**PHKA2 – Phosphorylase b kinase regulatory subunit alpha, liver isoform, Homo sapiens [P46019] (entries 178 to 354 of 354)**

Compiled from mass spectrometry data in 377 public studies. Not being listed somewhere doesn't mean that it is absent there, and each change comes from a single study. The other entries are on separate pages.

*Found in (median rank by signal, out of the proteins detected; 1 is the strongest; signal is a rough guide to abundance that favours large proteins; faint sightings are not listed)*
- OCI-AML2 cells	#3900 of 6100 (1 study)
- iPSC-derived cardiomyocytes	#4700 of 8600 (2 studies, 4200 to 5200)
- OCI-AML5 cells	#3800 of 5900 (1 study)
- HEK293T cells	#4400 of 7600 (10 studies, middle half 3400 to 4900)
- Kasumi-1 cells	#3900 of 5900 (1 study)
- NB4 cells	#3900 of 6000 (1 study)
- KM12C cells	#4200 of 6800 (1 study)
- A2780 cells	#4300 of 7300 (1 study)
- SW1990 cells	#4300 of 7000 (1 study)
- JJN-3 cells	#4700 of 8400 (1 study)
- iPSC-derived neurons	#4600 of 8200 (2 studies, 4100 to 5100)
- embryoid bodies	#5000 of 9500 (1 study)
- MEG-01 cells	#4400 of 7300 (2 studies, 4300 to 4500)
- mobilized peripheral blood CD34+ cells	#4700 of 8300 (1 study)
- HEL92.1.7 cells	#3900 of 5800 (1 study)
- OV81.2 cells	#4400 of 7200 (1 study)
- colon goblet cells	#4200 of 6800 (1 study)
- Flp-In T-REx 293 cells	#4700 of 8300 (1 study)
- HaCaT cells	#4900 of 9000 (2 studies, 4800 to 5000)
- UT-7 cells	#4000 of 5900 (1 study)
- mesangial cells	#4300 of 6800 (1 study)
- H460 cells	#4200 of 6500 (1 study)
- H441 cells	#4600 of 7700 (2 studies, 4300 to 5000)
- glioblastoma cells	#4500 of 7200 (3 studies, 4400 to 5600)
- SW480 cells	#4700 of 7900 (5 studies, 2700 to 5300)
- HT-29 cells	#5100 of 9400 (2 studies, 4800 to 5400)
- LS180 cells	#5500 of 11000 (1 study)
- RKO cells	#4100 of 5900 (1 study)
- A549 cells (Homo sapiens with Influenza A virus)	#5000 of 8800 (2 studies, 4700 to 5300)
- OVCAR-8 cells	#4200 of 6000 (1 study)
- T-ALL cells	#4600 of 7500 (1 study)
- HEK293 Flp-In cells	#4900 of 8400 (1 study)
- lung	#5300 of 9800 (2 studies)
- organotypic epidermis	#4400 of 6700 (1 study)
- A549 cells	#4800 of 7800 (8 studies, middle half 4500 to 5000)
- Huh7 cells (Homo sapiens with Severe acute respiratory syndrome coronavirus 2)	#4700 of 7600 (1 study)
- hESC-derived organoids	#4600 of 7200 (1 study)
- NALM-6 cells	#4900 of 8100 (1 study)
- kidney tubular epithelial cells	#5300 of 9200 (1 study)
- MCF10A cells	#4700 of 7200 (3 studies, 3400 to 6000)
- MV4-11 cells	#4500 of 6700 (2 studies, 4100 to 4900)
- foreskin fibroblasts	#5200 of 8800 (1 study)
- HUVEC	#5200 of 8900 (2 studies, 5100 to 5400)
- prostate cancer cells	#5100 of 8400 (2 studies, 4700 to 5500)
- Mast97 cells	#5200 of 8700 (1 study)
- colorectal tumor	#5600 of 10000 (1 study)
- SNU-C5 cells	#5000 of 8000 (1 study)
- jejunal enteroids	#4600 of 6700 (1 study)
- patient-derived tumoroids	#4600 of 6600 (1 study)
- lentoid bodies	#5300 of 8700 (1 study)
- LNCaP AI cells	#4600 of 6700 (1 study)
- SNU-C5 cells (Homo sapiens with Escherichia coli)	#5400 of 9100 (1 study)
- SH-SY5Y cells	#5500 of 9400 (5 studies, 3600 to 5800)
- SEM cells	#5100 of 8100 (1 study)
- 293T cells	#4900 of 7600 (1 study)
- mammary xenograft tumor (Homo sapiens with Mus musculus)	#5200 of 8300 (1 study)
- 293T cells (Homo sapiens with Severe acute respiratory syndrome coronavirus 2)	#5000 of 7600 (1 study)
- IMR-90 cells	#4900 of 7500 (1 study)
- cultured cancer cells	#5200 of 8300 (1 study)
- HT-1080 cells	#5200 of 8200 (1 study)
- pancreatic tumor	#5200 of 8200 (2 studies, 5000 to 5400)
- Flp-In 293 cells	#5000 of 7700 (1 study)
- GAMG cells	#4800 of 7000 (2 studies, 4600 to 5000)
- breast	#4900 of 7300 (1 study)
- KYSE-270 cells	#5300 of 8300 (1 study)
- MAST109 cells	#5400 of 8700 (1 study)
- HCT116 cells	#4900 of 7200 (5 studies, 3500 to 5800)
- iPSC-derived dopaminergic neurons	#5400 of 8800 (1 study)
- placenta barrier model	#5000 of 7200 (1 study)
- SK-MEL-28 cells	#6100 of 11000 (1 study)
- NCI-H1975 cells	#5200 of 7900 (1 study)
- KCNR cells	#5500 of 8700 (1 study)
- TT cells	#5300 of 8100 (1 study)
- urothelial cells	#5200 of 7500 (1 study)
- aortic endothelial cells	#5700 of 8600 (1 study)
- lymphoma cell lines	#5900 of 9100 (1 study)
- brain endothelial cells	#5700 of 8500 (1 study)
- blood outgrowth endothelial cells	#5700 of 8300 (1 study)
- embryonic stem cells	#6100 of 9000 (3 studies, 4500 to 6200)
- MDA-MB-231 cells	#6400 of 9300 (4 studies, 3500 to 6600)

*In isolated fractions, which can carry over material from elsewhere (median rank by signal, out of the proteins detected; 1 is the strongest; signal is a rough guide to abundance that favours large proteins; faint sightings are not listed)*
- liver, microsomes	#960 of 3800 (1 study)
- foreskin fibroblasts, nucleus	#1200 of 4500 (1 study)

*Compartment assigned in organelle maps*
- cytosol (UniProt gives cell membrane)	NCI-H1975 cells, NCI-H2009 cells, NCI-H727 cells, HEK293 cells
- cytosol, including cytoskeleton (UniProt gives cell membrane)	HCC827 cells, MCF7 cells

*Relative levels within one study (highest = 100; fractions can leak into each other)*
- SK-BR-3 cells 100, LCC2 cells 66, HCC1569 cells 59, MCF7 cells 52, down to BT-549 cells 32
- T47D cells 100, HCC1419 cells 90, MDA-MB-157 cells 65, MCF7 cells 59, down to HCC1143 cells 36
- hepatocytes 100, Kupffer cells 12, hepatic stellate cells 1, liver sinusoidal endothelial cells 1
- MM1 cells 100, ML-2 cells 53, HL-60 cells 49, EOL-1 cells 49, down to SD-1 cells 9
- COR-L24 cells 100, KYSE-270 cells 51, TT cells 46, SU.86.86 cells 2
- MIA PaCa-2 cells 100, SW1990 cells 55, Panc 10.05 cells 46, HPAC cells 28, down to AsPC-1 cells 9
- MOLM-16 cells 100, NOMO-1 cells 97, K562 cells 23

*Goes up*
- doxycycline-induced EWSR1-FLI1 knockdown vs untreated [human A673 Ewing sarcoma cells with doxycycline-inducible EWSR1-FLI1 shRNA]: 1.8-fold (n=3)
- 3D culture vs 2D culture [human C3A hepatocellular carcinoma cells]: 2.3-fold (n=3)
- 14 days of differentiation (PBS) vs undifferentiated [human neural stem cells differentiated in culture for 14 days vs human neural stem cells in culture]: 1.7-fold (n=3)
- rosiglitazone vs solvent control [adipocytes differentiated in culture from stromal vascular fraction cells of human subcutaneous adipose tissue]: 2.4-fold (n=7)
- chronic heat stress 39 °C for 4 days vs 37 °C, Hsp90β knockout [human HEK293T cells]: 1.5-fold (n=3)
- iPSC 201B7 vs parental dermal fibroblasts [human induced pluripotent stem cells 201B7 vs human dermal fibroblasts HDF1388 in culture]: 2.9-fold (n=3)
- day 60 vs day 5 of maturation, wild type [human iPSC-derived cardiomyocytes]: 4.3-fold (n=3)
- day 60 vs day 5 of maturation, cTnC D65A mutant [human iPSC-derived cardiomyocytes]: 6.2-fold (n=3)
- day 17 of differentiation vs day 0 [human induced pluripotent stem cells differentiated into keratinocytes in culture]: 1.7-fold (n=5)
- apical-out suspension culture vs Matrigel culture, both in differentiation medium for 6 days [human jejunal enteroids derived from adult stem cells]: 2.5-fold (n=4)
- hepatocellular carcinoma vs intrahepatic cholangiocarcinoma on normal liver [fresh-frozen tumour tissue from patients with liver or bile duct cancers]: 3.7-fold (n=6)
- day 8 vs day 0 of neuronal induction, 2D culture [human ReNcell neural stem cells differentiated into neurons]: 2.1-fold (n=2)
- day 18 vs day 0 of neuronal induction, 2D culture [human ReNcell neural stem cells differentiated into neurons]: 2.4-fold (n=2)
- day 3 vs day 0 of neuronal induction, 3D culture [human ReNcell neural stem cells differentiated into neurons]: 1.8-fold (n=2)
- day 8 vs day 0 of neuronal induction, 3D culture [human ReNcell neural stem cells differentiated into neurons]: 2.2-fold (n=2)
- day 18 vs day 0 of neuronal induction, 3D culture [human ReNcell neural stem cells differentiated into neurons]: 2.3-fold (n=2)
- CDS2 knockout vs control sgRNA [human SK-MEL-2 melanoma cells]: 1.6-fold (n=4)
- semantic dementia vs non-demented controls [laser-microdissected grey matter of temporal cortex from human post-mortem brain]: 1.8-fold (n=22)

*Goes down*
- 2-cell embryo vs germinal vesicle oocyte [human oocytes and preimplantation embryos from clinically discarded material]: 15-fold (n=2)
- CR-1-31-B (10 nM, 36 h) vs DMSO [human A375 melanoma cells]: 1.9-fold (n=4)
- cortical organoids (BrainPhys medium) vs undifferentiated iPSCs [10-week cortical organoids differentiated from human induced pluripotent stem cells vs human induced pluripotent stem cells (UCLiOO017-A-1 line)]: 2.1-fold (n=3)
- CB039 (24 h) vs DMSO [human HCT-116 colon cancer cells]: 1.6-fold (n=4)
- narciclasine (24 h) vs DMSO [human HMC3 microglial cells]: 1.5-fold (n=3)
- day 10 vs day 0 of neuronal differentiation [H9 human embryonic stem cells differentiating into induced neurons by NGN2 induction]: 1.4-fold (n=2)
- day 12 vs day 0 of neuronal differentiation [H9 human embryonic stem cells differentiating into induced neurons by NGN2 induction]: 1.5-fold (n=2)
- day 7 of neuronal differentiation vs undifferentiated iPSCs [human KOLF2.1J iPSCs differentiated into neurons in culture]: 1.9-fold (n=5)
- day 10 of neuronal differentiation vs undifferentiated iPSCs [human KOLF2.1J iPSCs differentiated into neurons in culture]: 1.9-fold (n=5)
- day 4 of differentiation vs day 0 iPSCs [human Ff-I01 iPSCs differentiated into hepatocyte-like cells in 2D culture]: 1.6-fold (n=2)
- day 7 of differentiation vs day 0 iPSCs [human Ff-I01 iPSCs differentiated into hepatocyte-like cells in 2D culture]: 1.6-fold (n=3)
- day 9 of differentiation vs day 0 iPSCs [human Ff-I01 iPSCs differentiated into hepatocyte-like cells in 2D culture]: 1.5-fold (n=3)
- hepatocellular carcinoma tumor vs adjacent non-tumor tissue [liver tissue from patients with hepatocellular carcinoma]: 5.2-fold (n=124)
- hepatocellular carcinoma tumor vs matched adjacent non-tumor tissue [liver tissue of hepatocellular carcinoma patients]: 3.2-fold (n=8)
- lymphocyte-rich hepatocellular carcinoma vs adjacent normal tissue [formalin-fixed paraffin-embedded liver tissue from patients with hepatocellular carcinoma]: 2.8-fold (n=13)
- hepatocellular carcinoma tumor vs adjacent non-tumorous liver [immune cell-depleted cell pellets (tumor, hepatocyte and stromal cells) from liver tissue of patients with hepatocellular carcinoma]: 4.2-fold (n=29)
- CDS2 knockout vs control sgRNA [human MCF7 breast cancer cells]: 1.5-fold (n=4)
- 100 nM crenolanib vs DMSO control [extracellular vesicles secreted by human MOLM-14 acute myeloid leukemia cells]: 1.4-fold (n=3)
- 10 nM crenolanib plus 50 nM HPI-1 vs DMSO control [extracellular vesicles secreted by human MOLM-14 acute myeloid leukemia cells]: 1.3-fold (n=3)
- 10 µM TBBPA vs DMSO (8 days) [in vitro differentiated human SGBS adipocytes]: 1.9-fold (n=4)
- 10 µM TCBPA vs DMSO (8 days) [in vitro differentiated human SGBS adipocytes]: 1.6-fold (n=4)
- TBXT-inhibiting DARPin D4 vs control DARPin E3_5, both with non-targeting sgRNA [human UM-Chor1 chordoma cells expressing Cas9]: 1.8-fold (n=3)
- TBXT-inhibiting DARPin D4 vs control DARPin E3_5, both with IGFBP3 knockout [human UM-Chor1 chordoma cells expressing Cas9]: 1.7-fold (n=3)

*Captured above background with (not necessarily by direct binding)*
- FLAG-SPSB1 pull-down vs empty vector pull-down [anti-FLAG pull-downs from human 293FT cells]: quantified only in SPSB1 bait (n=4)
- APEX2-ULK1 vs APEX2 alone, both with FIP200 siRNA [APEX2 proximity-labelling streptavidin pull-downs from human HEK293 Flp-In T-REx cells]: 3.5-fold (n=3)

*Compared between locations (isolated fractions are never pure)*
- nucleus vs cytosol, resting cells [Homo sapiens CD4+ T cells]: 3.5-fold lower (n=3)
- membrane/organelle fraction vs cytosol, resting cells [Homo sapiens CD4+ T cells]: 2.6-fold lower (n=3)
- nuclear vs cytoplasmic fraction, mock-infected [Homo sapiens foreskin fibroblasts]: 6.3-fold higher (n=3)
- hepatic stellate cells vs hepatocytes [Homo sapiens]: 110-fold lower (n=3)
- HepG2 cells vs PH5CH hepatocytes [Homo sapiens]: 3.6-fold higher (n=3)
- liver sinusoidal endothelial cells vs hepatocytes [Homo sapiens]: 200-fold lower (n=3)
- low-density vs normal-density neutrophils, both from G-CSF-treated donors [Homo sapiens]: 2.7-fold lower (n=6)

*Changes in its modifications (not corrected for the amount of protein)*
- S1015 phosphorylation (P46019): 10% serum (10 min) vs untreated [human HaCaT cells]: 1.7-fold higher (n=4)
- S1015 phosphorylation (P46019): advanced heart failure vs non-failing control [left ventricle myocardium of adult humans]: 2.7-fold lower (n=8)
- S1044 phosphorylation (P46019): 10% serum (10 min) vs untreated [human cardiac myocytes (HCM) in culture]: 2-fold higher (n=4)
- S1044 phosphorylation (P46019): 10% serum (10 min) vs untreated [human DLD-1 cells]: 2.2-fold higher (n=4)
- S1044 phosphorylation (P46019): 10% serum (10 min) vs untreated [human HaCaT cells]: 2-fold higher (n=4)
- S1044 phosphorylation (P46019): 10% serum (10 min) vs untreated [human ML-1 cells]: 1.7-fold higher (n=4)
- S1044 phosphorylation (P46019): SCF (8 min) vs untreated [human skin-derived mast cells cultured from skin]: 5.9-fold higher (n=3)
- S1044 phosphorylation (P46019): SCF (30 min) vs untreated [human skin-derived mast cells cultured from skin]: 4.6-fold higher (n=3)
- S1044 phosphorylation (P46019): SCF (8 min) vs untreated [human skin-derived mast cells cultured from foreskin tissue]: 5.9-fold higher (n=3)
- S1044 phosphorylation (P46019): SCF (30 min) vs untreated [human skin-derived mast cells cultured from foreskin tissue]: 4.6-fold higher (n=3)
- S1044 phosphorylation (P46019): LB-100 (4 µM, 12 h) vs untreated [human SW-480 colorectal adenocarcinoma cells]: 2-fold higher (n=4)
- S729 phosphorylation (P46019): CRP-XL (10 µg/ml, 5 min) vs resting [washed blood platelets from healthy adult volunteers]: 4.7-fold higher (n=5)
- S729 phosphorylation (P46019): prostaglandin E2 vs untreated [human primary CD8+ T cells]: 2.3-fold higher (n=5)
- S729 phosphorylation (P46019): 10% serum (10 min) vs untreated [human HaCaT cells]: 4.9-fold higher (n=4)
- S729 phosphorylation (P46019): advanced heart failure vs non-failing control [left ventricle myocardium of adult humans]: 4-fold lower (n=8)
- S729 phosphorylation (P46019): glucagon vs vehicle [human hepatocellular carcinoma cells, phosphopeptide-enriched]: 14-fold higher (n=4)
- S729 phosphorylation (P46019): overnight delay vs direct processing, both snap-frozen [mononuclear cells from acute myeloid leukemia patient blood, snap-frozen]: 2-fold higher (n=2)
- S729 phosphorylation (P46019): 10% serum (10 min) vs untreated [human MIA PaCa-2 cells]: 2.8-fold higher (n=4)
- S729 phosphorylation (P46019): cisplatin for 24 h vs untreated, V5 control cells [human OVCAR5 ovarian cancer cells]: 4.3-fold lower (n=4)
- S729 phosphorylation (P46019): cisplatin for 24 h vs untreated, V5-CT45 cells [human OVCAR5 ovarian cancer cells]: 6.3-fold lower (n=4)
- S729 phosphorylation (P46019): vvDD-IL2 vaccinia virus infection vs mock [human PANC-1 pancreatic carcinoma cells]: 1.8-fold lower (n=4)
- S729 phosphorylation (P46019): USP7 inhibitor (2 h) vs untreated [human retinal pigment epithelial cells]: 1.7-fold higher (n=3)
- S729 phosphorylation (P46019): USP7 inhibitor (4 h) vs untreated [human retinal pigment epithelial cells]: 2.1-fold higher (n=2)
- S729 phosphorylation (P46019): okadaic acid vs untreated [human retinal pigment epithelial cells]: 1.8-fold higher (n=3)
- S729 phosphorylation (P46019): DYRK1B-SFB overexpression (doxycycline, 36 h) vs DYRK1B control line [human RPE1 epithelial cells]: 1.7-fold higher (n=2)
- S729 phosphorylation (P46019): 2 µM rosiglitazone vs solvent control [differentiated human SGBS adipocytes at day 12]: quantified only in rosiglitazone (n=4)
- S735 phosphorylation (P46019): 10% serum (10 min) vs untreated [human BT-474 cells]: 1.5-fold higher (n=4)
- S735 phosphorylation (P46019): 10% serum (10 min) vs untreated [human cardiac myocytes (HCM) in culture]: 14-fold higher (n=4)
- S735 phosphorylation (P46019): USP7 inhibitor (2 h) vs untreated [human retinal pigment epithelial cells]: 1.5-fold higher (n=3)
- S735 phosphorylation (P46019): USP7 inhibitor (4 h) vs untreated [human retinal pigment epithelial cells]: 2.7-fold higher (n=2)
- S735 phosphorylation (P46019): okadaic acid vs untreated [human retinal pigment epithelial cells]: 3.2-fold higher (n=3)
- S979 phosphorylation (P46019): 10% serum (10 min) vs untreated [human cardiac myocytes (HCM) in culture]: 1.7-fold higher (n=4)
- S979 phosphorylation (P46019): 10% serum (10 min) vs untreated [human HaCaT cells]: 15-fold lower (n=4)
- S979 phosphorylation (P46019): long-term estrogen-deprived (LTED) vs parental, both serum-starved and unstimulated [human MCF7 breast cancer cells]: 170-fold lower (n=3)
- S979 phosphorylation (P46019): 10% serum (10 min) vs untreated [human ML-1 cells]: 27-fold lower (n=4)
- T1041 and/or S1043 phosphorylation (P46019): differentiated adipocytes (solvent) vs preadipocytes [differentiated human SGBS adipocytes at day 12 vs human SGBS preadipocytes]: 2.6-fold higher (n=4)